E3 ubiquitin-protein ligase RNF5 (RNF5) in Homo sapiens

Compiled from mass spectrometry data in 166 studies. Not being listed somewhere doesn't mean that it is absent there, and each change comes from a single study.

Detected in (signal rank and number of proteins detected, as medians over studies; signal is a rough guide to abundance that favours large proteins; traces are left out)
- NLF cells — rank 1600 of 3600 (1 study)
- DAOY cells — rank 2400 of 7000 (1 study)
- induced hepatocytes — rank 2300 of 5900 (1 study)
- OVCAR-3 cells — rank 3000 of 8700 (2 studies, 2700 to 3400)
- MOLT-4 cells — rank 2300 of 5000 (1 study)
- BEAS-2B cells — rank 1700 of 2600 (1 study)
- OV231 cells — rank 3000 of 7200 (1 study)
- induced neurons — rank 3100 of 7600 (1 study)
- 22Rv1 cells — rank 2900 of 6300 (4 studies, 2100 to 4100)
- NBL-S cells — rank 2300 of 3900 (1 study)
- OCI-AML2 cells — rank 2500 of 4400 (1 study)
- SEM cells — rank 3400 of 8100 (1 study)
- PEO1 cells — rank 3100 of 6300 (1 study)
- ERα-CALUX cells — rank 2700 of 4700 (1 study)
- ChiPS4 cells — rank 2500 of 3900 (1 study)
- fibroblasts — rank 3600 of 7600 (1 study)
- SK-N-BE(2)-C cells — rank 2900 of 4700 (1 study)
- THP-1 cells — rank 3300 of 6200 (2 studies, 3200 to 3500)
- induced pluripotent stem cells — rank 3900 of 7800 (7 studies, 1200 to 6600)
- K562 cells — rank 3700 of 7000 (11 studies, middle half 3500 to 4400)
- embryonic stem cells — rank 4000 of 8100 (4 studies, 2700 to 5700)
- A673 cells — rank 3500 of 6300 (1 study)
- HAP1 cells — rank 3700 of 7000 (8 studies, middle half 2900 to 4900)
- HepG2 cells — rank 4000 of 8000 (6 studies, 1700 to 5300)
- CD4+ CAR-T cells — rank 3200 of 5100 (1 study)
- A549 cells — rank 4000 of 7800 (2 studies, 3900 to 4100)
- HEK293 cells — rank 3800 of 7100 (13 studies, middle half 3000 to 4900)
- CD8+ CAR-T cells — rank 3600 of 6400 (1 study)
- AC16 cells — rank 3600 of 6500 (2 studies, 2700 to 4600)
- kidney tubules — rank 3200 of 5000 (1 study)
- SH-SY5Y cells — rank 4300 of 8400 (6 studies, 2500 to 5100)
- monocyte-derived macrophages — rank 3500 of 5500 (2 studies, 2600 to 4400)
- CD4+ T cells — rank 4100 of 7700 (2 studies, 3300 to 5000)
- Huh7 cells — rank 4300 of 8200 (3 studies, 3100 to 6100)
- T-REx-293 cells — rank 4500 of 8900 (1 study)
- proximal tubular epithelial cells — rank 3800 of 6400 (1 study)
- SK-MEL-2 cells — rank 3900 of 6600 (1 study)
- A-498 cells — rank 4100 of 7400 (1 study)
- T-ALL cells — rank 4200 of 7500 (1 study)
- hepatocytes — rank 3500 of 5200 (2 studies, 3400 to 3600)
- gingival fibroblasts (Homo sapiens with Human alphaherpesvirus 1) — rank 3600 of 5200 (1 study)
- MCF7 cells — rank 4300 of 7600 (2 studies, 3700 to 5000)
- embryoid bodies — rank 4200 of 7200 (1 study)
- PC-3 cells — rank 4400 of 7500 (3 studies, 2400 to 5000)
- HEK293T cells — rank 4300 of 7200 (9 studies, middle half 3500 to 5000)
- NCI-H2030 cells — rank 4000 of 6200 (1 study)
- Huh7 cells (Homo sapiens with Severe acute respiratory syndrome coronavirus 2) — rank 4400 of 7600 (1 study)
- U937 cells — rank 4100 of 6400 (3 studies, 1600 to 4200)
- lymphoma cell lines — rank 4900 of 9100 (1 study)
- NCI-H929 cells — rank 4800 of 8500 (1 study)
- pancreatic tumor — rank 4500 of 7600 (1 study)
- HT-29 cells — rank 4700 of 8300 (2 studies, 4600 to 4800)
- OECM-1 cells — rank 4300 of 6700 (1 study)
- U1 cells (Homo sapiens with Human immunodeficiency virus 1) — rank 4200 of 6400 (1 study)
- prostate cancer cells — rank 5200 of 9600 (1 study)
- endothelial colony forming cells — rank 4800 of 8300 (1 study)
- SK-N-BE(2) cells — rank 4100 of 6000 (1 study)
- LP-1 cells — rank 4800 of 8100 (1 study)
- SK-MEL-28 cells — rank 5500 of 11000 (1 study)
- GAMG cells — rank 4600 of 7400 (1 study)
- Merkel cell carcinoma xenograft tumor (Homo sapiens with Mus musculus) — rank 5500 of 11000 (1 study)
- MM6 cells — rank 4100 of 5900 (1 study)
- JJN-3 cells — rank 5000 of 8400 (1 study)
- OPM-2 cells — rank 4900 of 8100 (1 study)
- intestinal organoid monolayers — rank 4400 of 6300 (1 study)
- OVCAR-8 cells — rank 4500 of 6600 (1 study)
- MIA PaCa-2 cells — rank 4700 of 7300 (2 studies, 4200 to 5300)
- gastric cancer cell lines — rank 4800 of 7500 (1 study)
- Jurkat cells — rank 4500 of 6500 (3 studies, 4300 to 5100)
- MEG-01 cells — rank 4800 of 7400 (1 study)
- LS180 cells — rank 5900 of 11000 (1 study)
- iPSC-derived neural cells — rank 5200 of 8300 (1 study)
- RKO cells — rank 4800 of 7000 (1 study)
- trophectoderm-like cells — rank 5400 of 8600 (1 study)
- 293T cells (Homo sapiens with Severe acute respiratory syndrome coronavirus 2) — rank 5100 of 7600 (1 study)
- 293T cells — rank 5100 of 7600 (1 study)
- OV81.2 cells — rank 5000 of 7200 (1 study)
- colorectal tumor — rank 6100 of 10000 (1 study)
- HT-1080 cells — rank 5800 of 8900 (1 study)
- A375 cells — rank 5600 of 8100 (3 studies, 4200 to 5600)
- A549 cells (Homo sapiens with Influenza A virus) — rank 5700 of 8600 (1 study)
- PANC-1 cells — rank 5700 of 8500 (2 studies)
- PSN1 cells — rank 5900 of 8900 (1 study)
- MDA-MB-468 cells — rank 6500 of 11000 (1 study)
- foreskin fibroblasts — rank 6100 of 9000 (1 study)
- ovarian tumor — rank 6200 of 8900 (1 study)
- HCT116 cells — rank 6500 of 9900 (2 studies, 6000 to 7100)

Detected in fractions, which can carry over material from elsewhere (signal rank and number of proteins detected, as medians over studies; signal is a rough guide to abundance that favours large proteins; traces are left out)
- MDA-MB-231 cells, membranes — rank 410 of 4300 (1 study)
- K562 cells, mitochondria insoluble fraction — rank 490 of 2700 (1 study)
- IMR-5 cells, plasma membrane — rank 940 of 4500 (1 study)
- MDA-MB-231 cells, nucleus — rank 1100 of 4600 (1 study)
- neuroblastoma xenograft, plasma membrane — rank 1200 of 4300 (1 study)
- NGP cells, plasma membrane — rank 1400 of 5500 (1 study)

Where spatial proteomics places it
- endoplasmic reticulum, including peroxisome — NCI-H322 cells, U251 cells
- endoplasmic reticulum — HEK293 cells, iNeurons

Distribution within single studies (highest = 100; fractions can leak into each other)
- BT-549 cells 100, HCC1187 cells 77, HCC1954 cells 72, HCC1569 cells 58, down to SK-BR-3 cells 34
- induced pluripotent stem cells 100, HT-29 cells 39, RKO cells 34
- Hep3B cells 100, SNU-182 cells 57, Huh7 cells 55, HuH-1 cells 52, down to SNU-387 cells 14
- Hep3B cells 100, PH5CM-LTb1 cells 68, PH5CH-LTm cells 57, SNU-182 cells 56, down to SNU-387 cells 14
- fractions of HEK293T cells: SEC61b-positive ER membrane vesicles 100, microsomes 24, whole 13

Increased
- 22Rv1 prostate cancer cells vs benign RWPE-1 cells, both in MEM, in human 22Rv1 prostate cancer cells vs human RWPE-1 benign prostate epithelial cells: 1.7× (n=3)
- dBET6-resistant vs parental, in human A1847 ovarian cancer cells: 2.4× (n=4)
- thalidomide-degrader-resistant vs parental, in human A1847 ovarian cancer cells: 2.1× (n=4)
- riboflavin-deficient vs 1 µM riboflavin medium, 144 h, in human A375 melanoma cells: 1.6× (n=5)
- 3D culture vs 2D adherent culture, control shGFP cells, in human A673 Ewing sarcoma cells: 1.4× (n=3)
- osteogenic induction for 14 days vs growth medium (day 0), mock control cells, in human ASC/TERT1 adipose-derived mesenchymal stem cells carrying an empty vector: 2.7× (n=3)
- auxin-induced UPF1 depletion (18 h) vs DMSO, in human HCT116 cells with auxin-inducible degron-tagged UPF1: 1.8× (n=5)
- COX6B1 knockout vs wild type, in human HEK293 cells: 1.6× (n=3)
- ATP5F1B knockout vs wild type, in human HEK293 cells: 1.7× (n=3)
- chronic heat stress 39 °C for 4 days vs 37 °C, wild type, in human HEK293T cells: 1.7× (n=3)
- MG132 vs DMSO in complete medium, in human HEK293T cells: 1.7× (n=4)
- MLN4924 vs DMSO in complete medium, in human HEK293T cells: 1.5× (n=4)
- 14 days on 3D PDMS scaffolds vs day 0, in CD34-positive hematopoietic stem cells from mobilized peripheral blood of healthy donors, expanded in vitro: 2× (n=4)
- HCMV infection (72 h) vs mock, in wild-type cells, in human HFF-1 foreskin fibroblasts: 2.5× (n=4)
- day 7 of differentiation vs day 0 iPSCs, in human Ff-I01 iPSCs differentiated into hepatocyte-like cells in 2D culture: 2.2× (n=3)
- day 9 of differentiation vs day 0 iPSCs, in human Ff-I01 iPSCs differentiated into hepatocyte-like cells in 2D culture: 2.2× (n=3)
- day 11 of differentiation vs day 0 iPSCs, in human Ff-I01 iPSCs differentiated into hepatocyte-like cells in 2D culture: 1.5× (n=3)
- rosiglitazone vs DMSO (8 days), in in vitro differentiated human SGBS adipocytes: 1.9× (n=3)
- 10 µM TBBPS vs DMSO (8 days), in in vitro differentiated human SGBS adipocytes: 1.5× (n=4)
- 10 µM TCBPS vs DMSO (8 days), in in vitro differentiated human SGBS adipocytes: 1.8× (n=4)
- TBXT-inhibiting DARPin D4 vs control DARPin E3_5, both with non-targeting sgRNA, in human UM-Chor1 chordoma cells expressing Cas9: 1.6× (n=3)
- TBXT-inhibiting DARPin D4 vs control DARPin E3_5, both with IGFBP3 knockout, in human UM-Chor1 chordoma cells expressing Cas9: 1.5× (n=3)

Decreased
- PeS-9 (4 µM, 48 h) vs DMSO vehicle, in human 22Rv1 prostate cancer cells: 1.6× (n=3)
- tubercidin vs DMSO, SARS-CoV-2 infected, in human A549-ACE2 cells: quantified only in SARS-CoV-2 DMSO (n=4)
- alpha variant SARS-CoV-2 (3 days) vs not infected, in human Calu-3 lung adenocarcinoma cells: 1.3× (n=3)
- YRDC knockdown vs control knockdown, both in high threonine medium, in human GSC456 glioblastoma stem cells: 1.4× (n=4)
- BI03058451 (1 µM, 24 h) vs DMSO, in human HEK293 cells: 1.4× (n=3)
- cycloheximide (100 µg/ml, 24 h) vs DMSO, in human HEK293 cells: 1.8× (n=3)
- CC-885 (1 µM, 24 h) vs DMSO, in human HEK293 cells: 1.4× (n=3)
- HNF4A SUMO consensus motif mutant (K365R, D367A) vs wild type, at day 9, in hepatic progenitor cells (day 9 of differentiation) derived from human embryonic stem cells: 1.6× (n=4)
- replicative senescence vs proliferative, both treated with 8 uM Bortezomib for 4 h, in human IMR90 lung fibroblasts: 1.6× (n=4)
- induced hepatocytes vs iPSCs, both control, in induced hepatocytes differentiated from human iPSCs in culture vs human induced pluripotent stem cells: 2.1× (n=5)
- CASP3 shRNA vs scrambled shRNA, 3 days after transduction, in human MDA-MB-231 breast cancer cells: 1.4× (n=2)
- vvDD-IL15 vaccinia virus infection vs mock, in human PANC-1 pancreatic carcinoma cells: 1.6× (n=4)
- vvDD-IL2 vaccinia virus infection vs mock, in human PANC-1 pancreatic carcinoma cells: 1.4× (n=4)
- 4 days vs 0 min of differentiation, in human pluripotent stem cells differentiating into cerebral organoids: 1.4× (n=4)

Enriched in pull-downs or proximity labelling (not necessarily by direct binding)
- HA-SARS-CoV-2 NSP6 pull-down vs control pull-down, in anti-HA pull-downs from human A549 cells expressing HA-tagged viral proteins: quantified only in SARS2 NSP6 (n=4)
- calnexin-HA pull-down vs untagged-cell pull-down, mock-infected, in anti-HA pull-downs of ER-enriched post-mitochondrial fractions from human A549 cells: 6.4× (n=6)
- StcE E447D pull-down vs unenriched lysate, in StcE E447D mucin pull-downs from human Capan-2 pancreatic cancer cell lysate vs human Capan-2 pancreatic cancer cell lysate: 17× (n=3)
- RP11-433J24.5 microprotein pull-down vs FLAG control, in anti-FLAG pull-downs from human cells expressing FLAG-tagged constructs: quantified only in RP11-433J24.5 bait (n=3)
- wild-type envelope pull-down vs control pull-down, in anti-FLAG pull-downs from human HaCaT keratinocytes expressing FLAG-tagged dengue virus envelope protein: quantified only in HaCaT WT E (n=3)
- E273T envelope pull-down vs control pull-down, in anti-FLAG pull-downs from human HaCaT keratinocytes expressing FLAG-tagged dengue virus envelope protein: quantified only in HaCaT E273T (n=3)
- wild-type Sec61b pull-down vs control pull-down, in Sec61b pull-downs from human HEK293 cells: 5.3× (n=2)
- wild-type Sec61b pull-down with ER stress-inducing drug vs control pull-down, in Sec61b pull-downs from human HEK293 cells: 5.1× (n=2)
- wild-type iRhom2-3xHA pull-down vs GFP control, in anti-HA immunoprecipitates from human HEK293 cells stably expressing GFP or HA-tagged mouse iRhom2: quantified only in wild-type iRhom2 (n=3)
- SLC12A6 pull-down vs GFP-SH control pull-down, in Strep-Tactin pull-downs from human HEK293 cells with doxycycline-induced tagged protein expression: 58× (n=2)
- SLC6A8 wild-type pull-down vs GFP alone, in Strep-Tactin pull-downs from human HEK293 Jump-In cells expressing Strep-HA tagged bait: 26× (n=2)
- SLC4A3 pull-down vs GFP alone, in StrepTactin pull-downs from doxycycline-induced human HEK 293 cells overexpressing a Strep-HA-tagged bait: 18× (n=2)
- FLAG-TOM20 pull-down vs control pull-down, in anti-FLAG pull-downs of mitochondria from human HEK293 Flp-In T-REx cells: 2× (n=4)
- GPER1-APEX2 with estradiol vs APEX2-NES control, in streptavidin pull-downs of biotinylated proteins from human HEK293T cells transiently expressing APEX2 fusion proteins: 2.8× (n=3)
- ER-tag anti-HA IP vs control-tag IP, in human HEK293T cells expressing EMC3-mScarlet epitope-tag constructs: 57× (n=3)
- TurboID-TMEM120A vs TurboID-NES, in streptavidin pull-downs from ER membrane fractions of human HEK293T cells treated with oleic acid: 7.2× (n=3)
- ATG7(2) pull-down vs empty vector pull-down, in anti-FLAG pull-downs from human Huh7 cells: 2.6× (n=3)
- ATG7(2) pull-down vs uninduced control pull-down, in anti-FLAG pull-downs from human Huh7 cells: quantified only in ATG7(2) bait (n=3)
- wild-type envelope pull-down vs control pull-down, in anti-FLAG pull-downs from human Huh7 cells expressing FLAG-tagged dengue virus envelope protein: 17× (n=3)
- E273T envelope pull-down vs control pull-down, in anti-FLAG pull-downs from human Huh7 cells expressing FLAG-tagged dengue virus envelope protein: 25× (n=3)
- mEGFP-SEC22B pull-down vs mEGFP alone pull-down, in GFP-Trap pull-downs from lentivirally transduced human HUVECs: quantified only in SEC22B-GFP (n=3)

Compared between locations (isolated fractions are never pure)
- membrane/organelle fraction vs cytosol, resting cells, in Homo sapiens CD4+ T cells: 3.1× higher (n=3)
- microsomes vs cell lysate, in human HEK293T cells expressing cleavable epitope-tagged SEC61b: 1.5× higher (n=3)
- HT-29 cells vs iPSCs, in Homo sapiens: 2.5× lower (n=3)
- RKO cells vs iPSCs, in Homo sapiens: 2.9× lower (n=3)